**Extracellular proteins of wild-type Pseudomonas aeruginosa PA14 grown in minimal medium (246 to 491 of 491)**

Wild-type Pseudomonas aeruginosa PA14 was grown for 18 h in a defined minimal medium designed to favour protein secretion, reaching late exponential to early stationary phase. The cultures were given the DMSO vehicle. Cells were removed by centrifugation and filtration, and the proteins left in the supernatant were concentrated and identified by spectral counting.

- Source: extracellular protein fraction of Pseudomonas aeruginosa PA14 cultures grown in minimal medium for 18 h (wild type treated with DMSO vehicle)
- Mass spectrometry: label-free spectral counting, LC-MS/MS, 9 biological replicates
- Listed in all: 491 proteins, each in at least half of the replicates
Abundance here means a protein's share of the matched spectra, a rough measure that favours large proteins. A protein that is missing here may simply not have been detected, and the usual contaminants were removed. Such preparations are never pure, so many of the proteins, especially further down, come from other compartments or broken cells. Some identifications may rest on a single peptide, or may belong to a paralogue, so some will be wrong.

id	description	share (%)	detected in
UXO57153.1	branched-chain amino acid ABC transporter substrate-binding protein	0.086	6/9
EOT22124.1	superoxide dismutase	0.085	9/9
UXO55196.1	elastinolytic metalloprotease LasA	0.085	9/9
WP_003093736.1	50S ribosomal protein L23	0.084	7/9
WP_003140529.1	Cluster of MULTISPECIES: lytic murein transglycosylase	0.082	8/9
UXO46679.1	50S ribosomal protein L1	0.082	7/9
UXO39233.1	acetolactate synthase small subunit	0.082	9/9
UXO52600.1	50S ribosomal protein L14	0.081	9/9
UXO65709.1	50S ribosomal protein L32	0.081	9/9
UXO44480.1	2-methylcitrate synthase	0.081	7/9
EOT22056.1	50S ribosomal protein L13	0.08	8/9
UXO40027.1	DUF2782 domain-containing protein	0.08	9/9
UXO51662.1	phosphomannomutase/phosphoglucomutase	0.08	8/9
fpr	Ferredoxin--NADP reductase	0.08	8/9
UXO54336.1	hypothetical protein N8E95_12740	0.08	7/9
UXO39467.1	50S ribosomal protein L9	0.08	8/9
UXO57096.1	phosphoribosylamine--glycine ligase	0.08	9/9
UXO65822.1	L,D-transpeptidase family protein	0.079	9/9
EOT22024.1	nitrogen regulatory protein	0.078	7/9
ileS	Isoleucine--tRNA ligase	0.077	7/9
WP_003140933.1	serine protease MucD	0.077	7/9
EOT14851.1	FimV domain-containing protein	0.076	7/9
UXO64114.1	cystathionine gamma-synthase	0.075	9/9
UXO38773.1	YceI family protein	0.075	8/9
WP_003109323.1	outer membrane protein assembly factor BamE	0.074	8/9
EOT20697.1	peptidoglycan-associated lipoprotein	0.074	9/9
UXO39674.1	ABC transporter substrate-binding protein	0.074	9/9
UXO57565.1	acetylglutamate kinase	0.073	8/9
EOT07808.1	hypothetical protein CIA_05208	0.072	7/9
UXO47233.1	50S ribosomal protein L19	0.072	7/9
UXO45452.1	dihydrolipoyllysine-residue acetyltransferase	0.072	8/9
UXO47854.1	Hsp20 family protein	0.071	7/9
UXO36240.1	Cluster of CFTR inhibitory factor Cif	0.071	8/9
UXO53222.1	UMP kinase	0.071	9/9
UXO48399.1	polyamine ABC transporter substrate-binding protein	0.07	7/9
UXO63684.1	Cluster of glutamine--fructose-6-phosphate transaminase (isomerizing)	0.07	9/9
UXO49824.1	asparaginase	0.07	7/9
UXO51419.1	transporter substrate-binding domain-containing protein	0.069	7/9
UXO37563.1	DNA-binding protein HU-beta	0.068	9/9
UXO53875.1	glyceraldehyde-3-phosphate dehydrogenase	0.068	9/9
UXO60052.1	50S ribosomal protein L20	0.067	8/9
UXO51309.1	phosphomethylpyrimidine synthase ThiC	0.067	7/9
WP_003091204.1	fatty acid oxidation complex subunit alpha FadB	0.067	7/9
UXO64022.1	hypothetical protein N8E93_01645	0.067	5/9
WP_003087422.1	dihydrolipoyl dehydrogenase	0.066	7/9
UXO32500.1	Tol-Pal system beta propeller repeat protein TolB	0.066	8/9
UXO51258.1	ammonia-dependent NAD(+) synthetase	0.066	6/9
EOT11339.1	Cluster of skp-like protein	0.066	9/9
EOT06921.1	Cluster of hypothetical protein CIA_05796	0.066	9/9
UXO56976.1	glucose-6-phosphate isomerase	0.066	8/9
UXO39236.1	DUF4124 domain-containing protein	0.065	8/9
EOT22006.1	aspartyl/glutamyl-tRNA(Asn/Gln) amidotransferase subunit C	0.065	8/9
UXO31422.1	transglutaminase family protein	0.065	7/9
EOT11158.1	antioxidant protein	0.064	9/9
UXO44011.1	alkaline protease secretion protein AprF	0.064	7/9
UXO55425.1	DUF5086 domain-containing protein	0.064	8/9
UXO33757.1	DUF4124 domain-containing protein	0.063	7/9
UXO51058.1	neutral zinc metallopeptidase	0.063	8/9
UXO35553.1	TolB family protein	0.063	6/9
UXO34563.1	protease PfpI	0.063	8/9
UXO33804.1	C4-dicarboxylate TRAP substrate-binding protein DctP	0.062	7/9
EOT06575.1	glycine cleavage system H protein 2	0.062	7/9
UXO33712.1	glucan biosynthesis protein G	0.062	9/9
UXO51824.1	thiol:disulfide interchange protein DsbA	0.062	7/9
UXO55527.1	hypothetical protein N8E91_18210	0.061	8/9
EOT14837.1	general secretion pathway protein G	0.061	7/9
UXO40787.1	30S ribosomal protein S10	0.061	7/9
EOT06718.1	ABC transporter substrate-binding protein	0.06	7/9
UXO42491.1	ABC transporter substrate-binding protein	0.059	7/9
WP_003121670.1	DUF4142 domain-containing protein	0.058	8/9
UXO38295.1	flagellar basal-body rod protein FlgG	0.057	8/9
UXO57572.1	exodeoxyribonuclease III	0.057	7/9
UXO45986.1	F0F1 ATP synthase subunit gamma	0.057	7/9
UXO41136.1	lysozyme inhibitor Ivy	0.057	8/9
UXO63367.1	Xaa-Pro aminopeptidase	0.056	7/9
UXO59675.1	O-succinylhomoserine sulfhydrylase	0.056	8/9
UXO52606.1	50S ribosomal protein L18	0.056	7/9
UXO66319.1	type I-F CRISPR-associated protein Csy3	0.056	8/9
UXO62122.1	DUF2059 domain-containing protein	0.055	7/9
UXO51222.1	hypothetical protein N8E95_26695	0.055	7/9
UXO54481.1	Cluster of RHS repeat protein	0.054	7/9
EOT10411.1	chaperone surA	0.054	7/9
EOT06660.1	Cluster of membrane-bound metallopeptidase	0.054	6/9
UXO38854.1	phosphoheptose isomerase	0.052	9/9
UXO43456.1	extracellular solute-binding protein	0.052	8/9
UXO58222.1	twitching motility response regulator PilH	0.051	9/9
UXO47133.1	nucleoside-diphosphate kinase	0.051	8/9
UXO64328.1	phage baseplate assembly protein V	0.05	8/9
UXO57280.1	type 4a pilus biogenesis lipoprotein PilP	0.05	8/9
EOT18684.1	molybdate ABC transporter, periplasmic molybdate-binding protein	0.05	9/9
UXO41946.1	glutamate--tRNA ligase	0.05	7/9
UXO34174.1	TAXI family TRAP transporter solute-binding subunit	0.049	6/9
UXO40824.1	pyochelin non-ribosomal peptide synthetase PchE	0.049	7/9
WP_003139698.1	glutathione-disulfide reductase	0.049	7/9
EOT16781.1	transmembrane sensor	0.049	8/9
UXO62867.1	RNA polymerase-binding protein DksA	0.049	8/9
WP_003091672.1	universal stress protein	0.049	9/9
UXO56241.1	OmpA family protein	0.049	8/9
UXO31893.1	Cluster of pyrimidine/purine nucleoside phosphorylase	0.048	7/9
UXO62845.1	AAA family ATPase	0.048	6/9
UXO47196.1	phospholipase D family protein	0.047	6/9
UXO42479.1	serine--tRNA ligase	0.047	7/9
UXO62015.1	YebC/PmpR family DNA-binding transcriptional regulator	0.047	7/9
WP_011666768.1	Cluster of MBG domain-containing protein	0.046	7/9
WP_003093938.1	fumarate hydratase	0.046	5/9
EOT15014.1	peptidyl-prolyl cis-trans isomerase, FkbP-type	0.045	7/9
EOT20878.1	Cluster of pyocin killing protein	0.045	7/9
WP_003106336.1	1-(5-phosphoribosyl)-5-[(5-phosphoribosylamino)methylideneamino]imidazole-4-carboxamide isomerase	0.045	6/9
EOT10342.1	hypothetical protein CIA_04390	0.045	9/9
UXO54258.1	isocitrate lyase	0.045	7/9
EOT09835.1	hypothetical protein CIA_05040	0.044	5/9
WP_003096050.1	protein-export chaperone SecB	0.044	7/9
EOT14092.1	hypothetical protein CIA_02381	0.044	6/9
WP_003087811.1	ATP-dependent zinc protease	0.044	6/9
UXO61902.1	flagellar basal-body rod protein FlgF	0.043	8/9
UXO63790.1	type VI secretion system receptor/chaperone Hcp	0.043	9/9
WP_003084436.1	dihydroxy-acid dehydratase	0.043	7/9
UXO53039.1	YfgM family protein	0.043	7/9
UXO56144.1	Cluster of TonB-dependent siderophore receptor PirA	0.043	5/9
UXO40400.1	Cluster of agmatine deiminase	0.043	6/9
WP_003115011.1	heme acquisition protein HasA	0.043	5/9
UXO61976.1	4-hydroxy-tetrahydrodipicolinate synthase	0.043	8/9
UXO31691.1	ribonuclease E activity regulator RraA	0.043	9/9
UXO44200.1	DUF5064 family protein	0.043	8/9
UXO51299.1	membrane integrity-associated transporter subunit PqiC	0.043	8/9
WP_003138585.1	acetyl-CoA C-acyltransferase FadA	0.043	7/9
EOT14892.1	3-phosphoshikimate 1-carboxyvinyltransferase	0.043	8/9
WP_003109333.1	acetyl-CoA carboxylase carboxyl transferase subunit alpha	0.043	6/9
UXO57363.1	DUF4124 domain-containing protein	0.042	8/9
UXO54183.1	Cluster of cysteine synthase A	0.042	6/9
EOT22176.1	transcriptional regulator MvaT, P16 subunit	0.042	6/9
WP_223198316.1	Cluster of MULTISPECIES: HU family DNA-binding protein	0.042	6/9
UXO33224.1	NADP-specific glutamate dehydrogenase	0.042	7/9
EOT21997.1	hypothetical protein CIA_00325	0.041	7/9
WP_003085151.1	baseplate J/gp47 family protein	0.041	7/9
WP_003129215.1	glycoside hydrolase family 19 protein	0.041	7/9
UXO61935.1	Cluster of pyridoxamine 5'-phosphate oxidase	0.041	7/9
WP_003093901.1	DUF4124 domain-containing protein	0.041	9/9
UXO61510.1	chemotaxis protein CheW	0.041	7/9
UXO52030.1	zinc ribbon domain-containing protein YjdM	0.04	8/9
UXO36318.1	outer membrane lipoprotei OprI	0.04	7/9
UXO35359.1	TRAP transporter substrate-binding protein DctP	0.04	5/9
UXO33674.1	type 4a pilus secretin PilQ	0.04	8/9
UXO36379.1	VacJ family lipoprotein	0.04	8/9
UXO40880.1	amidase	0.04	7/9
UXO49691.1	cytochrome c maturation protein CcmE	0.04	7/9
UXO53661.1	3-phosphoglycerate kinase	0.04	6/9
EOT14450.1	phenylalanyl-tRNA synthetase beta chain	0.04	7/9
EOT06923.1	Cluster of oxaloacetate decarboxylase	0.039	7/9
UXO49712.1	chemotaxis response regulator CheY	0.039	7/9
UXO66025.1	Cluster of hypothetical protein N8E93_12150	0.039	6/9
UXO41253.1	peptidoglycan DD-metalloendopeptidase family protein	0.039	7/9
UXO59156.1	ferredoxin family protein	0.038	8/9
UXO61351.1	DUF4892 domain-containing protein	0.038	5/9
UXO45131.1	protein-methionine-sulfoxide reductase catalytic subunit MsrP	0.038	5/9
WP_003094359.1	ribosome-associated translation inhibitor RaiA	0.038	6/9
UXO53804.1	alpha/beta hydrolase fold domain-containing protein	0.038	5/9
UXO34661.1	cold-shock protein	0.038	6/9
UXO34060.1	aspartate ammonia-lyase	0.038	5/9
WP_003091898.1	DUF1244 domain-containing protein	0.037	7/9
UXO54817.1	DUF6531 domain-containing protein	0.037	7/9
UXO51759.1	5-(carboxyamino)imidazole ribonucleotide synthase	0.037	7/9
EOT14455.1	threonyl-tRNA synthetase	0.037	7/9
UXO63472.1	orotate phosphoribosyltransferase	0.037	7/9
UXO41038.1	ribosome silencing factor	0.037	5/9
UXO65152.1	argininosuccinate synthase	0.036	6/9
UXO45047.1	YdcH family protein	0.036	5/9
UXO51499.1	efflux RND transporter periplasmic adaptor subunit	0.036	5/9
UXO43892.1	NAD(P)/FAD-dependent oxidoreductase	0.036	6/9
UXO58747.1	DUF493 domain-containing protein	0.035	6/9
UXO63278.1	ABC transporter substrate-binding protein	0.034	6/9
UXO52209.1	putrescine--pyruvate aminotransferase	0.034	6/9
EOT10967.1	hypothetical protein CIA_05017	0.034	6/9
UXO39180.1	PA4642 family protein	0.034	6/9
EOT14717.1	UPF0434 protein	0.033	6/9
pigA	Heme oxygenase PigA	0.033	6/9
UXO37572.1	Cluster of cysteine--tRNA ligase	0.033	5/9
AAP82952.1	conserved hypothetical protein	0.032	6/9
UXO55231.1	nitrite/sulfite reductase	0.032	5/9
UXO54317.1	nitroreductase family protein	0.032	6/9
UXO52028.1	hypothetical protein N8E95_00655	0.032	6/9
PAMH19_5515	Putative secreted protein	0.032	6/9
EOT11432.1	hypothetical protein CIA_03796	0.032	6/9
8ES5	Chain A, Activator of HSP90 ATPase	0.032	5/9
UXO51810.1	insulinase family protein	0.032	6/9
WP_003139043.1	anti-virulence regulator CigR family protein	0.032	5/9
UXO45198.1	glutamine-hydrolyzing carbamoyl-phosphate synthase small subunit	0.032	6/9
EOT07837.1	hypothetical protein CIA_05237	0.032	6/9
UXO41385.1	DUF4398 domain-containing protein	0.031	5/9
UXO46694.1	50S ribosomal protein L22	0.031	5/9
UXO39615.1	prolyl aminopeptidase	0.031	6/9
UXO32617.1	class II fumarate hydratase	0.031	6/9
UXO57147.1	SDR family oxidoreductase	0.031	6/9
UXO58474.1	tyrosine--tRNA ligase	0.031	6/9
UXO36205.1	ACP S-malonyltransferase	0.031	6/9
UXO59726.1	alpha/beta hydrolase	0.031	6/9
WP_003084243.1	sulfate ABC transporter substrate-binding protein	0.03	6/9
UXO33530.1	FecR family protein	0.03	6/9
EOT11448.1	hypothetical protein CIA_03812	0.03	6/9
UXO54402.1	thiol peroxidase	0.03	6/9
UXO51124.1	hypothetical protein N8E95_26160	0.03	5/9
UXO59700.1	DUF1329 domain-containing protein	0.03	5/9
UXO58272.1	ATP-dependent zinc protease	0.03	6/9
UXO63650.1	OXA-50 family oxacillin-hydrolyzing class D beta-lactamase OXA-488	0.03	5/9
UXO47105.1	valine--tRNA ligase	0.029	5/9
UXO64948.1	PspA/IM30 family protein	0.029	6/9
UXO38298.1	flagellar hook assembly protein FlgD	0.029	6/9
UXO34262.1	hypothetical protein N8E92_00330	0.029	6/9
AAD55799.1	salicyl-AMP ligase PchD	0.029	5/9
WP_003113177.1	hypothetical protein	0.029	6/9
UXO39870.1	ribonuclease PH	0.028	5/9
UXO40576.1	protein phosphatase 2C domain-containing protein	0.028	5/9
UXO41932.1	UDP-N-acetyl-D-mannosamine dehydrogenase	0.027	5/9
WP_003086547.1	Cluster of MULTISPECIES: ribonucleotide-diphosphate reductase subunit beta	0.027	5/9
UXO59632.1	Wzz/FepE/Etk N-terminal domain-containing protein	0.025	5/9
EOT11770.1	hypothetical protein CIA_04135	0.025	5/9
UXO39208.1	ribose-phosphate pyrophosphokinase	0.024	5/9
UXO32027.1	YecA family protein	0.024	5/9
UXO39416.1	bacterioferritin	0.024	5/9
UXO43418.1	Fe-S biogenesis protein NfuA	0.024	5/9
UXO47275.1	Cluster of peptide chain release factor 2	0.024	5/9
UXO40653.1	transketolase	0.024	5/9
UXO53419.1	HopJ type III effector protein	0.023	5/9
UXO49583.1	Cluster of succinate dehydrogenase iron-sulfur subunit	0.023	5/9
UXO35517.1	30S ribosomal protein S2	0.023	5/9
UXO35437.1	threonine synthase	0.023	5/9
WP_003091472.1	ABC transporter substrate-binding protein	0.023	5/9
UXO37564.1	endopeptidase La	0.022	5/9
UXO35839.1	hypothetical protein N8E92_08530	0.022	5/9
WP_003086095.1	HIT domain-containing protein	0.022	5/9
WP_003110751.1	penicillin-binding protein 2	0.022	5/9
UXO32170.1	outer membrane protein transport protein	0.022	5/9
UXO57390.1	oxidative damage protection protein	0.022	5/9
UXO40806.1	50S ribosomal protein L30	0.022	5/9
UXO57180.1	FtsH protease activity modulator HflK	0.022	5/9
UXO38706.1	hypothetical protein N8E94_22855	0.022	5/9
UXO44125.1	DUF2195 family protein	0.022	5/9
EOT20444.1	hypothetical protein CIA_00616	0.022	5/9
EOT14876.1	hypothetical protein CIA_03183	0.022	5/9
UXO65099.1	hypothetical protein N8E93_07270	0.022	5/9
UXO51085.1	translation initiation factor IF-2	0.022	5/9
EOT11166.1	transcriptional regulator	0.022	5/9
UXO33755.1	hypothetical protein N8E92_27890	0.022	5/9
EOT22117.1	hypothetical protein CIA_00445	0.022	5/9
UXO34943.1	gluconolactonase PpgL	0.022	5/9
UXO35077.1	DUF3299 domain-containing protein	0.022	5/9